**Kif23, Kinesin-like protein KIF23, Mus musculus**

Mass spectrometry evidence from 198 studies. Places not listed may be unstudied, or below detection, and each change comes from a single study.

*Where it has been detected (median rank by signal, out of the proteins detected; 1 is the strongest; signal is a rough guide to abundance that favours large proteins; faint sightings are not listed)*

ML-1 cells | rank 580 of 7000 (1 study)
T-cell blasts | rank 530 of 4100 (1 study)
MH22a cells | rank 720 of 6300 (1 study)
Th17 cells | rank 720 of 6000 (1 study)
MIN6 cells | rank 1000 of 8300 (1 study)
blastocyst | rank 830 of 4200 (3 studies, 830 to 1100)
spermatocytes | rank 1100 of 7000 (1 study)
MII oocytes | rank 960 of 5200 (3 studies, 580 to 1300)
bone marrow-derived dendritic cells | rank 770 of 3200 (1 study)
NSC-34 cells | rank 1100 of 6300 (1 study)
1-cell embryo | rank 660 of 2000 (2 studies, 630 to 690)
morula | rank 760 of 2400 (4 studies, 520 to 2000)
B16-F10 cells | rank 1400 of 7400 (1 study)
embryo | rank 1200 of 5400 (2 studies, 760 to 1600)
lymph node T cells | rank 1400 of 7000 (1 study)
N9 microglia | rank 1400 of 6300 (1 study)
CGR8 cells | rank 1400 of 6000 (1 study)
8-cell embryo | rank 780 of 1900 (4 studies, 550 to 900)
full-grown oocytes | rank 1000 of 3200 (2 studies)
mammary tumor cells | rank 950 of 2700 (1 study)
metaphase II oocytes | rank 740 of 1600 (1 study)
late 2-cell embryo | rank 1300 of 5200 (2 studies, 1200 to 1500)
lung tumor-derived cells | rank 790 of 1800 (1 study)
oocytes | rank 1100 of 3600 (5 studies, 520 to 3500)
late 1-cell embryo | rank 1400 of 5200 (2 studies, 1100 to 1600)
2-cell embryo | rank 850 of 1800 (2 studies, 760 to 930)
gastruloids | rank 1500 of 5000 (1 study)
spermatogonia | rank 1600 of 5900 (2 studies, 1200 to 2000)
colon epithelial cells | rank 1600 of 6200 (2 studies, 970 to 2300)
induced regulatory T cells | rank 1300 of 3800 (1 study)
4-cell embryo | rank 890 of 1700 (4 studies, 580 to 1200)
MutuDC cells | rank 1700 of 6400 (1 study)
E0771 cells | rank 1700 of 6000 (1 study)
pancreatic cancer organoids | rank 1600 of 5100 (1 study)
oocytes and preimplantation embryos | rank 1200 of 2600 (1 study)
embryonic stem cells | rank 1700 of 4900 (26 studies, middle half 1200 to 2000)
bone marrow-derived macrophages | rank 1900 of 6300 (3 studies, 1700 to 3500)
germinal vesicle oocytes | rank 1500 of 3800 (2 studies, 850 to 2200)
head | rank 1900 of 5800 (1 study)
lung adenocarcinoma cells | rank 1900 of 5500 (1 study)
LM3 cells | rank 1900 of 5800 (1 study)
CLU177 cells | rank 1700 of 4100 (1 study)
anterior presomitic mesoderm | rank 2300 of 7500 (1 study)
kidney medullary cells | rank 1700 of 4200 (1 study)
Th2 cells | rank 2300 of 7200 (2 studies, 1800 to 2800)
pre-B cells | rank 1500 of 3100 (1 study)
posterior presomitic mesoderm | rank 2300 of 7400 (1 study)
GT1-7 cells | rank 1800 of 4200 (1 study)
CT26 cells | rank 1300 of 2100 (1 study)
Pfa1 cells | rank 1800 of 4100 (1 study)
embryonic fibroblasts | rank 2300 of 6400 (17 studies, middle half 1800 to 3800)
somites | rank 2500 of 7500 (1 study)
neural stem cells | rank 2300 of 6000 (2 studies, 1700 to 3000)
B cells | rank 2600 of 7500 (1 study)
immortalized macrophages | rank 2200 of 4900 (1 study)
mIMCD-3 cells | rank 2200 of 5100 (2 studies, 1600 to 2900)
blood progenitor cells | rank 2900 of 8300 (1 study)
cytotoxic T cells | rank 2600 of 6600 (5 studies, 1500 to 3500)
bone marrow inflammatory monocytes | rank 2600 of 6700 (1 study)
testis | rank 2700 of 7200 (5 studies, 2200 to 6200)
pluripotent stem cells | rank 2800 of 7000 (1 study)
Pfa1 embryonic fibroblasts | rank 1800 of 2800 (1 study)
γδT17 cells | rank 2700 of 6100 (1 study)
NIH-3T3 cells | rank 2800 of 6200 (4 studies, 1800 to 4300)
CD8+ T cells | rank 3000 of 7000 (8 studies, middle half 2500 to 4100)
muscle stem cells | rank 3100 of 6900 (1 study)
LLC cells | rank 2700 of 5500 (1 study)
round spermatids | rank 2900 of 6100 (2 studies, 2400 to 3400)
intestinal organoids | rank 2700 of 5300 (2 studies, 2600 to 2900)
MEF cells | rank 2700 of 5100 (1 study)
iKras PDAC cells | rank 2700 of 5100 (1 study)
Ba/F3 cells | rank 2800 of 5300 (2 studies, 2500 to 3200)
Hepa 1-6 cells | rank 3500 of 7800 (1 study)
primary myoblasts | rank 3200 of 6000 (1 study)
embryo head | rank 3500 of 7400 (1 study)
small cell lung cancer cells | rank 3100 of 5700 (1 study)
lung tumor | rank 2800 of 4400 (1 study)
spleen | rank 3600 of 7500 (3 studies, 3000 to 4000)
BV-2 cells | rank 3300 of 6200 (3 studies, 1400 to 4600)
retinal progenitor cells | rank 2900 of 4700 (1 study)
CD4+ T cells | rank 3600 of 7100 (3 studies, 3000 to 3600)
cortical astrocytes | rank 3400 of 6500 (1 study)
T cells | rank 3600 of 6800 (2 studies, 3400 to 3700)
cortical GFP-negative cells | rank 3000 of 4700 (1 study)
hematopoietic progenitor cells | rank 3500 of 6600 (1 study)
immortalized bone marrow-derived macrophages | rank 3100 of 5100 (1 study)
fibroblasts | rank 3500 of 6400 (2 studies, 2100 to 4900)
J774A.1 cells | rank 3500 of 5900 (1 study)
neocortex | rank 3400 of 5100 (1 study)
hepatoma cells | rank 4500 of 8600 (1 study)
bEnd.3 cells | rank 3700 of 5600 (1 study)
IMG microglial cells | rank 4400 of 7700 (2 studies, 4400 to 4500)
kidney | rank 4200 of 6800 (1 study)
pancreatic cancer cells | rank 4500 of 7100 (1 study)
colon | rank 4600 of 7000 (2 studies, 2500 to 6600)
thymus | rank 5300 of 8000 (1 study)

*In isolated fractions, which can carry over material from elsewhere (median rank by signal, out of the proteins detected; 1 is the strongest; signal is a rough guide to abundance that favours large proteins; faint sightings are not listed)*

4T1 cells, big extracellular vesicles | rank 3 of 620 (1 study)
B16-F1R2 cells, extracellular vesicles | rank 100 of 1500 (1 study)
B16-F1 cells, extracellular vesicles | rank 130 of 1500 (1 study)
B16-F10 cells, extracellular vesicles | rank 170 of 1400 (2 studies, 27 to 310)
leptotene/zygotene spermatocytes, chromatin | rank 180 of 1700 (1 study)
embryonic stem cells, mitotic chromosomes | rank 310 of 3100 (1 study)
4T1 cells, extracellular vesicles | rank 300 of 1100 (1 study)
T-cell blasts, exosomes | rank 510 of 3100 (1 study)
MH-S cells, extracellular vesicles | rank 620 of 4300 (1 study)
epiblast stem cells, chromatin | rank 600 of 4000 (1 study)
intestinal organoids, mitochondria | rank 510 of 2700 (1 study)
embryonic stem cells, chromatin | rank 630 of 3500 (5 studies, 530 to 1200)
early differentiated embryonic stem cells, chromatin | rank 690 of 4200 (1 study)
pluripotent stem cells, chromatin | rank 830 of 5600 (1 study)
iKras PDAC cells, RNA-bound proteins (OOPS interface) | rank 560 of 2200 (1 study)
embryonic stem cells, nucleus | rank 990 of 6700 (1 study)
embryonic stem cells, nuclear extract | rank 780 of 3800 (1 study)
T-cell blasts, T-cell immunological synaptosomes | rank 890 of 3300 (1 study)
cancer-associated fibroblasts, culture medium | rank 1000 of 3400 (1 study)

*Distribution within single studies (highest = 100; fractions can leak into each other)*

fractions of 4T1 cells: blebbisomes 100, motile vesicles 17, 2800 g pellet 16, large extracellular vesicles 13, down to small extracellular vesicles 5

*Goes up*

anti-CD40 (40 h) vs naive, in B cells purified from lymph nodes of adult C57BL/6 mice: quantified only in CD40 (n=3)
anti-CD40 + IL-4 (40 h) vs naive, in B cells purified from lymph nodes of adult C57BL/6 mice: quantified only in CD40 + IL-4 (n=3)
anti-IgM (40 h) vs naive, in B cells purified from lymph nodes of adult C57BL/6 mice: quantified only in IgM (n=3)
anti-IgM + anti-CD40 (40 h) vs naive, in B cells purified from lymph nodes of adult C57BL/6 mice: quantified only in IgM + CD40 (n=3); this study has 2 more such comparisons
late G1 (high phospho-Rb) vs G0/early G1 (low phospho-Rb), in activated OT-1 CD8 T cells expanded in culture from mouse lymph nodes, fixed and sorted by cell cycle phase: 1.8x (n=3)
S phase vs late G1 phase, in activated OT-1 CD8 T cells expanded in culture from mouse lymph nodes, fixed and sorted by cell cycle phase: 2.6x (n=3)
G2 and M phase vs late G1 phase, in activated OT-1 CD8 T cells expanded in culture from mouse lymph nodes, fixed and sorted by cell cycle phase: 3.8x (n=3)
CRM12 C. rodentium-attached cells (6 dpi) vs uninfected, in EpCAM+ colonic epithelial cells sorted from distal colon of C57BL/6 mice: 1.4x (n=3)
CYLD-deficient vs wild-type, day 3 of reprogramming, in mouse embryonic fibroblasts and early iPSC colonies during reprogramming with Yamanaka factors: 1.7x (n=3)
CYLD-deficient vs wild-type, day 4 of reprogramming, in mouse embryonic fibroblasts and early iPSC colonies during reprogramming with Yamanaka factors: 3x (n=3)
24 h of epiblast-like cell induction vs untreated, in mouse embryonic stem cells (E14TG2a) differentiated towards epiblast-like cells: 1.9x (n=4)
48 h of epiblast-like cell induction vs untreated, in mouse embryonic stem cells (E14TG2a) differentiated towards epiblast-like cells: 2.1x (n=4)
72 h of epiblast-like cell induction vs untreated, in mouse embryonic stem cells (E14TG2a) differentiated towards epiblast-like cells: 2.3x (n=4)
epiblast-like stem cells (72 h) vs 2iL ground state, in mouse E14Tg2a embryonic stem cells: 1.5x (n=3)
2iL to serum/LIF for 1 day vs 2iL, in mouse E14Tg2a embryonic stem cells: 1.5x (n=3)
epiblast-like cells (48 h differentiation) vs naive embryonic stem cells, both wild type, in epiblast-like cells differentiated for 48 h from mouse J1 embryonic stem cells vs naive mouse J1 embryonic stem cells cultured in 2i/LIF: 1.8x (n=3)
Kras G12D induction (doxycycline 24 h) vs uninduced, in mouse iKras pancreatic ductal adenocarcinoma cells: 2.1x (n=2)
differentiated enterocyte-like state (Wnt inhibition with IWP-2) vs crypt-like state (Wnt stimulation with CHIR99021), in mini-gut organoids grown from mouse Lgr5+ intestinal stem cells in Matrigel: 1.6x (n=3)
differentiated (Wnt inhibition, IWP-2) vs crypt-like (Wnt stimulation, CHIR99021), in mini-gut organoids grown in Matrigel from mouse Lgr5+ intestinal stem cells: 1.6x (n=3)
IgE and IL-4 vs untreated, in cultured primary mouse mast cells: 1.6x (n=4)
osmotic stress (sucrose 450 mosm/L, 24 h) vs control medium, both mock transfected, in mouse embryonic fibroblast (MEF) cells: 1.8x (n=5)
osmotic stress (sucrose 450 mosm/L, 24 h) vs control medium, both Bpgm knockdown, in mouse embryonic fibroblast (MEF) cells: 2.2x (n=5)
G2 and M phase vs G1 phase, in mouse NIH3T3 fibroblasts, fixed and sorted by cell cycle phase: 2.4x (n=4)
postnatal day 15 vs day 10, in oocytes isolated from mouse ovaries: 2.7x (n=6)
hypoxia vs normoxia, wild type, in murine T cells: 1.9x (n=4)
young plasma sEV injection vs PBS injection, in testis of 21-month-old male C57BL/6J mice: 1.8x (n=4)

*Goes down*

trametinib plus nintedanib (3 days) vs untreated, in secreted proteins in concentrated culture supernatant of mouse 9091 pancreatic cancer cells: quantified only in 9091 control (n=3)
trametinib plus nintedanib (7 days) vs untreated, in secreted proteins in concentrated culture supernatant of mouse 9091 pancreatic cancer cells: quantified only in 9091 control (n=3)
TLR9 ligand added vs none, in Rock1 knockout B cells stimulated with anti-IgM and anti-CD40, in splenic CD23+ B cells from mice, purified and stimulated in vitro: 1.3x (n=4)
quizartinib (24 h) vs untreated, in mouse Ba/F3 cells expressing FLT3-ITD with the insertion in the juxtamembrane domain: 1.8x (n=4)
midostaurin (100 nM, 24 h) vs untreated, in subcellular fractions of mouse Ba/F3 cells expressing FLT3-ITD in the juxtamembrane domain: 2.2x (n=3)
24 h starvation vs untreated, in cultured Kras-driven mouse cancer cells (PMXS vector control line): 1.3x (n=3)
Foxk1 knockout vs wild type, CD3/CD28 stimulation for 24 h, in CD8+ T cells from wild-type mice: 1.7x (n=4)
C. rodentium-attached vs non-attached cells, wild-type infection at 6 dpi, in EpCAM+ colonic epithelial cells sorted from distal colon of C57BL/6 mice: 2.4x (n=3)
C. rodentium-attached vs non-attached cells, CRM12 infection at 6 dpi, in EpCAM+ colonic epithelial cells sorted from distal colon of C57BL/6 mice: 1.7x (n=3)
cycloheximide (12 h) vs untreated (12 h), in cultured early preimplantation embryos of mice: 2.3x (n=2)
200 nM halofuginone (5 h) vs untreated, in eIF2α S/S cells, in mouse embryonic fibroblasts with wild-type eIF2α (S/S): 1.4x (n=2)
Elp3 knockout vs control, both with 50 nM rapamycin, in mouse EPP2 pancreatic cancer cells with doxycycline-induced Cas9: 1.8x (n=5)
50 nM rapamycin (40 h) vs DMSO in Ctu1 knockout cells, in mouse EPP2 pancreatic cancer cells with doxycycline-induced Cas9: 1.7x (n=5)
50 nM rapamycin (40 h) vs DMSO in Elp3 knockout cells, in mouse EPP2 pancreatic cancer cells with doxycycline-induced Cas9: 1.8x (n=5)
72 h vs 0 h, in mouse embryonic stem cell-derived gastruloids: 1.6x (n=3)
96 h vs 0 h, in mouse embryonic stem cell-derived gastruloids: 1.7x (n=3)
Mycobacterium tuberculosis infection (MOI 5, 24 h) vs uninfected, in J774.2 mouse macrophage cells: 3.4x (n=3)
ethanol vs untreated, in wild-type cells, in mouse kidney medullary (KM) cells: 2x (n=3)
ethanol vs untreated, in Bbs4 knockout cells, in mouse kidney medullary (KM) cells: 2.2x (n=3)
450 mOsm/l medium vs 350 mOsm/l control, both at 37 °C, in quiescent primary lung fibroblasts from mice, grown to confluence in culture: 1.7x (n=2)
32 °C vs 37 °C, both in 350 mOsm/l medium, in quiescent primary lung fibroblasts from mice, grown to confluence in culture: 1.5x (n=2)
alectinib vs DMSO, in mouse lung tumor-derived cells expressing Eml4-Alk variant 1: 2.8x (n=4)
Neisseria OMVs (50 µg/mL, 24 h) vs PBS, in mouse macrophages in culture: 3.8x (n=3)
IL-4 and IL-33 vs untreated, in cultured primary mouse mast cells: 2x (n=4)
4F mini-oocytes (day 21) vs in vivo fully grown oocytes, in oocyte-like cells (mini-oocytes) induced in culture from mouse embryonic stem cells vs fully grown oocytes collected from ovaries of mice: 36x (n=3)
8F mini-oocytes (day 21) vs in vivo fully grown oocytes, in oocyte-like cells (mini-oocytes) induced in culture from mouse embryonic stem cells vs fully grown oocytes collected from ovaries of mice: 27x (n=3)
CpG vs mock, in MutuDC dendritic cell line from mouse: 3.3x (n=3)
E15.5 vs E14, in neocortex lysate of CD-1 mice: 2.3x (n=3)
ERK inhibitor (24 h) vs DMSO, in primary myoblasts isolated from mouse gastrocnemius muscle and expanded in culture: 2.9x (n=3)
IFN-γ and LPS (24 h) vs untreated, in mouse RAW264.7 macrophage cell line: 2.8x (n=3, technical repeats)
IFN-γ activation vs resting, in phagosomes isolated from RAW264.7 mouse macrophages: 6.5x (n=3)
LPS vs untreated, in ROSA control knockout cells, in RAW264.7-Dox-Cas9 mouse macrophage cells with Cas9 induced by doxycycline: 2x (n=3)
Mycobacterium abscessus infection vs uninfected, in microvesicles isolated from culture medium of mouse RAW 264.7 macrophages: 1.6x (n=3)
early pachytene vs zygotene spermatocytes, in sorted male germ cells from mouse testis: 1.7x (n=3)
4 weeks vs 1 week of age, in spleen of C57BL/6J mice: 3x (n=10)

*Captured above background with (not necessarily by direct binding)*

anti-mVenus IP of CPEB1-mVenus vs IgG control IP, in immunoprecipitates from mouse C2C12 myoblasts transfected with CPEB1-mVenus: quantified only in WT CPEB1 IP (n=2)
EdU pulse-chase (2 h) vs DMSO control with 2 h chase, in streptavidin pull-downs of EdU-labelled DNA-bound proteins from murine polyomavirus-infected C57 mouse embryonic fibroblasts: 12x (n=5)
Mta3-FLAG pull-down vs untagged control pull-down, in anti-FLAG pull-downs from nuclear extracts of mouse E14 embryonic stem cells: 7.5x (n=3, technical repeats)
KLF5 antibody pull-down vs IgG control, in anti-KLF5 and control IgG immunoprecipitations from mouse E14 embryonic stem cells: 11x (n=3)
Biotin-pd7SK pull-down vs scrambled Biotin-scr control, in streptavidin pull-downs with biotinylated RNA oligonucleotides from lysate of mouse NSC-34 cells: 8.5x (n=3)
KLF5 antibody pull-down vs IgG control, in anti-KLF5 and control IgG immunoprecipitations from mouse trophoblast stem cells: quantified only in TSC KLF5 (n=3)

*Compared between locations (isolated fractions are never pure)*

big EVs vs small EVs, in Mus musculus 4T1 cells: 870x higher (n=3)
MoVes vs small EVs, in extracellular vesicles from mouse 4T1 breast cancer cells: 4x higher (n=3)
BFP-positive vs reporter-negative cells, in FACS-sorted cells from mouse embryonic stem cell-derived gastruloids: 2.3x higher (n=3)
TIS vs parental cell lysate, in Mus musculus T-cell blasts: 1.7x lower (n=3)
exosomes vs parental cell lysate, in Mus musculus T-cell blasts: 2x higher (n=3)
exosomes vs parental cell lysate, in Mus musculus T-cell blasts: 4.7x lower (n=3)

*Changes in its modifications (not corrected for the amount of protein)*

S160 phosphorylation (E9Q5G3): 72 h of epiblast-like cell induction vs untreated, in mouse embryonic stem cells (E14TG2a) differentiated towards epiblast-like cells: 2.4x higher (n=4)
S685 phosphorylation (E9Q5G3): Fgfr2 lacking exon 18 overexpression vs GFP, in mouse NMuMG mammary epithelial cells stably expressing the indicated construct: quantified only in GFP control (n=4)
S860 phosphorylation (E9Q5G3): JAK2 V617F vs wild-type JAK2, both untreated, in mouse Ba/F3 pro-B cells expressing JAK2: quantified only in V617F untreated (n=4)
S860 phosphorylation (E9Q5G3): 72 h of epiblast-like cell induction vs untreated, in mouse embryonic stem cells (E14TG2a) differentiated towards epiblast-like cells: 2x higher (n=4)
S905 phosphorylation (E9Q5G3): cisplatin (5 µM, 4 h) vs untreated, in mouse embryonic stem cells grown in SILAC medium: 2.6x higher (n=6)
S936 phosphorylation (E9Q5G3): 72 h of epiblast-like cell induction vs untreated, in mouse embryonic stem cells (E14TG2a) differentiated towards epiblast-like cells: 3.5x higher (n=4)
T906 phosphorylation (E9Q5G3): 11,12-EET vs DMSO vehicle, 5 min, in mouse Hepa 1-6 hepatoma cells: 2.6x higher (n=4)
Y583 phosphotyrosine (E9Q5G3): Fgfr2 lacking exon 18 vs full-length Fgfr2, in mouse NMuMG mammary epithelial cells stably expressing the indicated construct: 3.8x lower (n=3)